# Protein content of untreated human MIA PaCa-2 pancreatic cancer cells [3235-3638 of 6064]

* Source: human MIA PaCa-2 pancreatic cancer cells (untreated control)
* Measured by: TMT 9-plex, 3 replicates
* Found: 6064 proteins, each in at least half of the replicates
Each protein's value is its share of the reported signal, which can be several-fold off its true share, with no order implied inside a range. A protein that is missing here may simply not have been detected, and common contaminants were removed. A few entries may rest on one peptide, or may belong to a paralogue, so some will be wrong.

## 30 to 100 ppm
gene name	protein name
AAAS	Aladin
AAR2	Protein AAR2 homolog
ABT1	Activator of basal transcription 1
ACP1	Low molecular weight phosphotyrosine protein phosphatase
ADA	Adenosine deaminase
ADAM15	Disintegrin and metalloproteinase domain-containing protein 15
ADAM17	Disintegrin and metalloproteinase domain-containing protein 17
ADARB1	Double-stranded RNA-specific editase 1
AGPAT3	1-acyl-sn-glycerol-3-phosphate acyltransferase gamma
AIFM2	Ferroptosis suppressor protein 1
AKT1S1	Proline-rich AKT1 substrate 1
ALG5	Dolichyl-phosphate beta-glucosyltransferase
ANAPC1	Anaphase-promoting complex subunit 1
ANKLE2	Ankyrin repeat and LEM domain-containing protein 2
ANKZF1	tRNA endonuclease ANKZF1
AP1G2	AP-1 complex subunit gamma-like 2
APOE	Apolipoprotein E
APOL2	Apolipoprotein L2
ARFGEF2	Brefeldin A-inhibited guanine nucleotide-exchange protein 2
ARRB1	Beta-arrestin-1
ATM	Serine-protein kinase ATM
ATP6V1G1	V-type proton ATPase subunit G 1
AUP1	Lipid droplet-regulating VLDL assembly factor AUP1
AURKA	Aurora kinase A
BAG4	BAG family molecular chaperone regulator 4
BCL9L	B-cell CLL/lymphoma 9-like protein
BET1	BET1 homolog
BRD2	Bromodomain-containing protein 2
BRD8	Bromodomain-containing protein 8
BRI3BP	BRI3-binding protein
BROX	BRO1 domain-containing protein BROX
BUB1B	Mitotic checkpoint serine/threonine-protein kinase BUB1 beta
BUD13	BUD13 homolog
C1orf167	Uncharacterized protein C1orf167
C2CD5	C2 domain-containing protein 5
C5orf24	UPF0461 protein C5orf24
C8orf33	UPF0488 protein C8orf33
CANT1	Soluble calcium-activated nucleotidase 1
CARD19	Caspase recruitment domain-containing protein 19
CASC3	Protein CASC3
CASP3	Caspase-3
CC2D1A	Coiled-coil and C2 domain-containing protein 1A
CCDC117	Coiled-coil domain-containing protein 117
CCDC51	Mitochondrial potassium channel
CCDC71L	Coiled-coil domain-containing protein 71L
CCN1	CCN family member 1
CCNA2	Cyclin-A2
CD96	T-cell surface protein tactile
CD99	CD99 antigen
CDK12	Cyclin-dependent kinase 12
CDK4	Cyclin-dependent kinase 4
CDK5RAP1	Mitochondrial tRNA methylthiotransferase CDK5RAP1
CDKN2AIP	CDKN2A-interacting protein
CERT1	Ceramide transfer protein
CGGBP1	CGG triplet repeat-binding protein 1
CHD2	Chromodomain-helicase-DNA-binding protein 2
CHD8	Chromodomain-helicase-DNA-binding protein 8
CHMP1B	Charged multivesicular body protein 1b
CHMP7	Charged multivesicular body protein 7
CIC	Protein capicua homolog
CLCN5	H(+)/Cl(-) exchange transporter 5
CLP1	Polyribonucleotide 5'-hydroxyl-kinase Clp1
CNNM4	Metal transporter CNNM4
COG8	Conserved oligomeric Golgi complex subunit 8
COL6A1	Collagen alpha-1(VI) chain
COQ3	Ubiquinone biosynthesis O-methyltransferase, mitochondrial
COQ8A	Atypical kinase COQ8A, mitochondrial
CORO1A	Coronin-1A
COX19	Cytochrome c oxidase assembly protein COX19
COX20	Cytochrome c oxidase assembly protein COX20, mitochondrial
CRIP2	Cysteine-rich protein 2
CSK	Tyrosine-protein kinase CSK
CWC25	Pre-mRNA-splicing factor CWC25 homolog
CWC27	Spliceosome-associated protein CWC27 homolog
CXXC1	CXXC-type zinc finger protein 1
DAP	Death-associated protein 1
DCTD	Deoxycytidylate deaminase
DCTN4	Dynactin subunit 4
DDX49	Probable ATP-dependent RNA helicase DDX49
DEGS1	Sphingolipid delta(4)-desaturase DES1
DIS3L2	DIS3-like exonuclease 2
DLGAP4	Disks large-associated protein 4
DNAJB12	DnaJ homolog subfamily B member 12
DOHH	Deoxyhypusine hydroxylase
DPAGT1	UDP-N-acetylglucosamine--dolichyl-phosphate N-acetylglucosaminephosphotransferase
DPP7	Dipeptidyl peptidase 2
DSC2	Desmocollin-2
DSG2	Desmoglein-2
E2F4	Transcription factor E2F4
ECSIT	Evolutionarily conserved signaling intermediate in Toll pathway, mitochondrial
EDEM3	ER degradation-enhancing alpha-mannosidase-like protein 3
EIF4G1	Eukaryotic translation initiation factor 4 gamma 1
EIPR1	EARP and GARP complex-interacting protein 1
EMC7	Endoplasmic reticulum membrane protein complex subunit 7
ENDOD1	Endonuclease domain-containing 1 protein
ENDOG	Endonuclease G, mitochondrial
ENOPH1	Enolase-phosphatase E1
EPHA7	Ephrin type-A receptor 7
ERAL1	GTPase Era, mitochondrial
ERI1	3'-5' exoribonuclease 1
EXD2	Exonuclease 3'-5' domain-containing protein 2
FAM114A2	Protein FAM114A2
FEZ2	Fasciculation and elongation protein zeta-2
FHOD1	FH1/FH2 domain-containing protein 1
FOSL2	Fos-related antigen 2
FPGS	Folylpolyglutamate synthase, mitochondrial
FSAF1	40S small subunit processome assembly factor 1
FUCA2	Plasma alpha-L-fucosidase
FUNDC2	FUN14 domain-containing protein 2
GEMIN2	Gem-associated protein 2
GHDC	GH3 domain-containing protein
GINS1	DNA replication complex GINS protein PSF1
GK	Glycerol kinase
GLTP	Glycolipid transfer protein
GNG10	Guanine nucleotide-binding protein G(I)/G(S)/G(O) subunit gamma-10
GOLPH3	Golgi phosphoprotein 3
GOLT1B	Vesicle transport protein GOT1B
GPAT4	Glycerol-3-phosphate acyltransferase 4
GPC1	Glypican-1
GPD1L	Glycerol-3-phosphate dehydrogenase 1-like protein
GPS2	G protein pathway suppressor 2
GPSM1	G-protein-signaling modulator 1
GTF3C2	General transcription factor 3C polypeptide 2
HARS2	Histidine--tRNA ligase, mitochondrial
HDHD2	Haloacid dehalogenase-like hydrolase domain-containing protein 2
HERC2	E3 ubiquitin-protein ligase HERC2
HIRA	Protein HIRA
HJURP	Holliday junction recognition protein
HMG20A	High mobility group protein 20A
HMGCS1	Hydroxymethylglutaryl-CoA synthase, cytoplasmic
HMGN4	High mobility group nucleosome-binding domain-containing protein 4
HNRNPK	Heterogeneous nuclear ribonucleoprotein K
HPF1	Histone PARylation factor 1
HS2ST1	Heparan sulfate 2-O-sulfotransferase 1
HSBP1	Heat shock factor-binding protein 1
HSD17B7	3-keto-steroid reductase/17-beta-hydroxysteroid dehydrogenase 7
HSF1	Heat shock factor protein 1
IBA57	Iron-sulfur cluster assembly factor IBA57, mitochondrial
IFITM2	Interferon-induced transmembrane protein 2
IFT56	Intraflagellar transport protein 56
IL27RA	Interleukin-27 receptor subunit alpha
ILKAP	Integrin-linked kinase-associated serine/threonine phosphatase 2C
IMP4	U3 small nucleolar ribonucleoprotein protein IMP4
IMPA2	Inositol monophosphatase 2
IMUP	Immortalization up-regulated protein
INTS8	Integrator complex subunit 8
IREB2	Iron-responsive element-binding protein 2
IRF2BP2	Interferon regulatory factor 2-binding protein 2
ISOC2	Isochorismatase domain-containing protein 2
ITGB5	Integrin beta-5
ITSN1	Intersectin-1
JADE2	E3 ubiquitin-protein ligase Jade-2
KHDC4	KH homology domain-containing protein 4
KIN	DNA/RNA-binding protein KIN17
KIRREL1	Kin of IRRE-like protein 1
KLF16	Krueppel-like factor 16
L3HYPDH	Trans-3-hydroxy-L-proline dehydratase
LACTB	Serine beta-lactamase-like protein LACTB, mitochondrial
LANCL2	LanC-like protein 2
LDAH	Lipid droplet-associated hydrolase
LGMN	Legumain
LPCAT3	Lysophospholipid acyltransferase 5
LRCH3	DISP complex protein LRCH3
LRIF1	Ligand-dependent nuclear receptor-interacting factor 1
LRRC57	Leucine-rich repeat-containing protein 57
LRRC8C	Volume-regulated anion channel subunit LRRC8C
LSM2	U6 snRNA-associated Sm-like protein LSm2
LSM8	U6 snRNA-associated Sm-like protein LSm8
MACROH2A2	Core histone macro-H2A.2
MAP1LC3B	Microtubule-associated protein 1 light chain 3 beta
MAP2K1	Dual specificity mitogen-activated protein kinase kinase 1
MAP7D3	MAP7 domain-containing protein 3
MAU2	MAU2 chromatid cohesion factor homolog
MCUR1	Mitochondrial calcium uniporter regulator 1
MEA1	Male-enhanced antigen 1
MED12	Mediator of RNA polymerase II transcription subunit 12
MED14	Mediator of RNA polymerase II transcription subunit 14
MED17	Mediator of RNA polymerase II transcription subunit 17
MED22	Mediator of RNA polymerase II transcription subunit 22
MED30	Mediator of RNA polymerase II transcription subunit 30
MEMO1	Protein MEMO1
METTL13	eEF1A lysine and N-terminal methyltransferase
METTL16	RNA N(6)-adenosine-methyltransferase METTL16
METTL8	tRNA N(3)-cytidine methyltransferase METTL8, mitochondrial
MGME1	Mitochondrial genome maintenance exonuclease 1
MIDEAS	Mitotic deacetylase-associated SANT domain protein
MLPH	Melanophilin
MMACHC	Cyanocobalamin reductase / alkylcobalamin dealkylase
MON1B	Vacuolar fusion protein MON1 homolog B
MPHOSPH6	M-phase phosphoprotein 6
MRPL2	Large ribosomal subunit protein uL2m
MRPL23	Large ribosomal subunit protein uL23m
MRPL54	Large ribosomal subunit protein mL54
MRPL55	Large ribosomal subunit protein mL55
MRPS11	Small ribosomal subunit protein uS11m
MRPS21	Small ribosomal subunit protein bS21m
MRPS28	Small ribosomal subunit protein bS1m
MSI2	RNA-binding protein Musashi homolog 2
MSRA	Mitochondrial peptide methionine sulfoxide reductase
MT1E	Metallothionein-1E
MTCL1	Microtubule cross-linking factor 1
MYADM	Myeloid-associated differentiation marker
MYEF2	Myelin expression factor 2
MYPN	Myopalladin
NAP1L1	Nucleosome assembly protein 1-like 1
NBN	Nibrin
NCBP2AS2	Protein NCBP2AS2
NCDN	Neurochondrin
NCOA4	Nuclear receptor coactivator 4
NCS1	Neuronal calcium sensor 1
NDFIP1	NEDD4 family-interacting protein 1
NDUFAB1	Acyl carrier protein, mitochondrial
NDUFAF1	Complex I intermediate-associated protein 30, mitochondrial
NDUFB4	NADH dehydrogenase [ubiquinone] 1 beta subcomplex subunit 4
NDUFB7	NADH dehydrogenase [ubiquinone] 1 beta subcomplex subunit 7
NDUFS5	NADH dehydrogenase [ubiquinone] iron-sulfur protein 5
NEDD4	E3 ubiquitin-protein ligase NEDD4
NFIX	Nuclear factor 1 X-type
NFKB1	Nuclear factor NF-kappa-B p105 subunit
NFYC	Nuclear transcription factor Y subunit gamma
NMNAT1	Nicotinamide/nicotinic acid mononucleotide adenylyltransferase 1
NQO2	Ribosyldihydronicotinamide dehydrogenase [quinone]
NSD2	Histone-lysine N-methyltransferase NSD2
NSFL1C	NSFL1 cofactor p47
NSMCE1	Non-structural maintenance of chromosomes element 1 homolog
NSMCE4A	Non-structural maintenance of chromosomes element 4 homolog A
NT5DC2	5'-nucleotidase domain-containing protein 2
NUBPL	Iron-sulfur cluster transfer protein NUBPL
NUDT9	ADP-ribose pyrophosphatase, mitochondrial
NUP42	Nucleoporin NUP42
OSBPL11	Oxysterol-binding protein-related protein 11
OTUD6B	Deubiquitinase OTUD6B
P3H2	Prolyl 3-hydroxylase 2
PACS1	Phosphofurin acidic cluster sorting protein 1
PCBD1	Pterin-4-alpha-carbinolamine dehydratase
PDLIM1	PDZ and LIM domain protein 1
PDRG1	p53 and DNA damage-regulated protein 1
PEX11B	Peroxisomal membrane protein 11B
PIAS1	E3 SUMO-protein ligase PIAS1
PIR	Pirin
PLP2	Proteolipid protein 2
PM20D2	Xaa-Arg dipeptidase
PNKP	Bifunctional polynucleotide phosphatase/kinase
PNPO	Pyridoxine-5'-phosphate oxidase
POGK	Pogo transposable element with KRAB domain
PPP1R35	Protein phosphatase 1 regulatory subunit 35
PRAF2	PRA1 family protein 2
PRCP	Lysosomal Pro-X carboxypeptidase
PRKRIP1	PRKR-interacting protein 1
PRPF18	Pre-mRNA-splicing factor 18
PRPF39	Pre-mRNA-processing factor 39
PSMF1	Proteasome inhibitor PI31 subunit
PTGES	Prostaglandin E synthase
PTK2B	Protein-tyrosine kinase 2-beta
PTPMT1	Phosphatidylglycerophosphatase and protein-tyrosine phosphatase 1
PYGM	Glycogen phosphorylase, muscle form
RAB11FIP5	Rab11 family-interacting protein 5
RAB43	Ras-related protein Rab-43
RABEPK	Rab9 effector protein with kelch motifs
RABGAP1L	Rab GTPase-activating protein 1-like
RABGGTA	Geranylgeranyl transferase type-2 subunit alpha
RANBP10	Ran-binding protein 10
RBIS	Ribosomal biogenesis factor
RBM7	RNA-binding protein 7
RBMX2	RNA-binding motif protein, X-linked 2
RCC1L	RCC1-like G exchanging factor-like protein
RDH14	Retinol dehydrogenase 14
RECQL5	ATP-dependent DNA helicase Q5
REEP4	Receptor expression-enhancing protein 4
REPS1	RalBP1-associated Eps domain-containing protein 1
RNF14	E3 ubiquitin-protein ligase RNF14
RNF149	E3 ubiquitin-protein ligase RNF149
RPE	Ribulose-phosphate 3-epimerase
RRAGA	Ras-related GTP-binding protein A
RRP36	Ribosomal RNA processing protein 36 homolog
RRP8	Ribosomal RNA-processing protein 8
RSBN1L	Lysine-specific demethylase RSBN1L
RUFY2	RUN and FYVE domain-containing protein 2
SCAMP2	Secretory carrier-associated membrane protein 2
SDCBP	Syntenin-1
SDF2	Stromal cell-derived factor 2
SDHC	Succinate dehydrogenase cytochrome b560 subunit, mitochondrial
SELENOF	Selenoprotein F
SELENOH	Selenoprotein H
SEMA3A	Semaphorin-3A
SENP3	Sentrin-specific protease 3
SEPTIN11	Septin-11
SEPTIN8	Septin-8
SERPINE1	Plasminogen activator inhibitor 1
SETD7	Histone-lysine N-methyltransferase SETD7
SFT2D2	Vesicle transport protein SFT2B
SGF29	SAGA-associated factor 29
SH3RF2	E3 ubiquitin-protein ligase SH3RF2
SIGMAR1	Sigma non-opioid intracellular receptor 1
SIL1	Nucleotide exchange factor SIL1
SIRT2	NAD-dependent protein deacetylase sirtuin-2
SLC12A2	Solute carrier family 12 member 2
SLC20A1	Sodium-dependent phosphate transporter 1
SLC25A10	Mitochondrial dicarboxylate carrier
SLC25A20	Mitochondrial carnitine/acylcarnitine carrier protein
SLFN14	Protein SLFN14
SLMAP	Sarcolemmal membrane-associated protein
SMAD4	Mothers against decapentaplegic homolog 4
SMARCAD1	SWI/SNF-related matrix-associated actin-dependent regulator of chromatin subfamily A containing DEAD/H box 1
SMARCD1	SWI/SNF-related matrix-associated actin-dependent regulator of chromatin subfamily D member 1
SMARCE1	SWI/SNF-related matrix-associated actin-dependent regulator of chromatin subfamily E member 1
SMC5	Structural maintenance of chromosomes protein 5
SMYD5	Protein-lysine N-trimethyltransferase SMYD5
SNX3	Sorting nexin-3
SP1	Transcription factor Sp1
SP3	Transcription factor Sp3
SPAG7	Sperm-associated antigen 7
SPATS2	Spermatogenesis-associated serine-rich protein 2
SPTY2D1	Protein SPT2 homolog
sp_K1C15_SHEEP_	
SREBF2	Sterol regulatory element-binding protein 2
SRXN1	Sulfiredoxin-1
SSR1	Translocon-associated protein subunit alpha
SSR3	Translocon-associated protein subunit gamma
STIM1	Stromal interaction molecule 1
STRN3	Striatin-3
STRN4	Striatin-4
STX4	Syntaxin-4
SYNCRIP	Heterogeneous nuclear ribonucleoprotein Q
SYNM	Synemin
SZRD1	SUZ RNA-binding domain-containing
TAB1	TGF-beta-activated kinase 1 and MAP3K7-binding protein 1
TACC2	Transforming acidic coiled-coil-containing protein 2
TADA3	Transcriptional adapter 3
TAF10	Transcription initiation factor TFIID subunit 10
TAF5	Transcription initiation factor TFIID subunit 5
TAF6L	TAF6-like RNA polymerase II p300/CBP-associated factor-associated factor 65 kDa subunit 6L
TAF9	Transcription initiation factor TFIID subunit 9
TAOK1	Serine/threonine-protein kinase TAO1
TAOK2	Serine/threonine-protein kinase TAO2
TASOR	Protein TASOR
TATDN1	Deoxyribonuclease TATDN1
TBC1D10A	TBC1 domain family member 10A
TBP	TATA-box-binding protein
TCAF1	TRPM8 channel-associated factor 1
TDRKH	Tudor and KH domain-containing protein
TFB1M	Dimethyladenosine transferase 1, mitochondrial
TIMM13	Mitochondrial import inner membrane translocase subunit Tim13
TIMMDC1	Complex I assembly factor TIMMDC1, mitochondrial
TK2	Thymidine kinase 2, mitochondrial
TM4SF18	Transmembrane 4 L6 family member 18
TMCO1	Calcium load-activated calcium channel
TMEM126A	Transmembrane protein 126A
TMEM185B	Transmembrane protein 185B
TMEM230	Transmembrane protein 230
TMEM64	Transmembrane protein 64
TNFRSF12A	Tumor necrosis factor receptor superfamily member 12A
TOE1	Target of EGR1 protein 1
TOMM20	Mitochondrial import receptor subunit TOM20 homolog
TOMM6	Mitochondrial import receptor subunit TOM6 homolog
TOR1B	Torsin-1B
TOR3A	Torsin-3A
TRADD	Tumor necrosis factor receptor type 1-associated DEATH domain protein
TRAF2	TNF receptor-associated factor 2
TRAPPC2L	Trafficking protein particle complex subunit 2-like protein
TRIM11	E3 ubiquitin-protein ligase TRIM11
TRIM24	Transcription intermediary factor 1-alpha
TRIM56	E3 ubiquitin-protein ligase TRIM56
TRIP12	E3 ubiquitin-protein ligase TRIP12
TSEN34	tRNA-splicing endonuclease subunit Sen34
TSR2	Pre-rRNA-processing protein TSR2 homolog
TSSC4	U5 small nuclear ribonucleoprotein TSSC4
TXNDC17	Thioredoxin domain-containing protein 17
TYSND1	Peroxisomal leader peptide-processing protease
TYW1	S-adenosyl-L-methionine-dependent tRNA 4-demethylwyosine synthase TYW1
UBE2V1	Ubiquitin-conjugating enzyme E2 variant 1
UBFD1	Ubiquitin domain-containing protein UBFD1
UFSP2	Ufm1-specific protease 2
UNC119B	Protein unc-119 homolog B
URI1	Unconventional prefoldin RPB5 interactor 1
USP34	Ubiquitin carboxyl-terminal hydrolase 34
UTP25	U3 small nucleolar RNA-associated protein 25 homolog
VAMP3	Vesicle-associated membrane protein 3
VCPIP1	Deubiquitinating protein VCPIP1
VMA21	Vacuolar ATPase assembly integral membrane protein VMA21
VPS11	Vacuolar protein sorting-associated protein 11 homolog
VPS33A	Vacuolar protein sorting-associated protein 33A
VPS36	Vacuolar protein-sorting-associated protein 36
VPS52	Vacuolar protein sorting-associated protein 52 homolog
WARS2	Tryptophan--tRNA ligase, mitochondrial
WASHC2A	WASH complex subunit 2A
WASL	Actin nucleation-promoting factor WASL
WBP2	WW domain-binding protein 2
WDFY1	WD repeat and FYVE domain-containing protein 1
WDR45B	WD repeat domain phosphoinositide-interacting protein 3
WDR55	WD repeat-containing protein 55
WDR62	WD repeat-containing protein 62
WIPF2	WAS/WASL-interacting protein family member 2
WIPI2	WD repeat domain phosphoinositide-interacting protein 2
WRN	Bifunctional 3'-5' exonuclease/ATP-dependent helicase WRN
XIAP	E3 ubiquitin-protein ligase XIAP
YIPF3	Protein YIPF3
YRDC	Threonylcarbamoyl-AMP synthase
ZBTB11	Zinc finger and BTB domain-containing protein 11
ZFP36L1	mRNA decay activator protein ZFP36L1
ZMYM1	Zinc finger MYM-type protein 1
ZMYM2	Zinc finger MYM-type protein 2
ZNF280C	Zinc finger protein 280C
ZNF318	Zinc finger protein 318